# Felis catus NAGA – Alpha-galactosidase

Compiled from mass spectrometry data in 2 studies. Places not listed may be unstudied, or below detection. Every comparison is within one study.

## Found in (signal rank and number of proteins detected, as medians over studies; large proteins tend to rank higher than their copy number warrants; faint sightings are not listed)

- oocytes	no. 1200 of 3200 (1 study)
- renal cortex	no. 1200 of 2600 (1 study)
- renal medulla	no. 1300 of 2400 (1 study)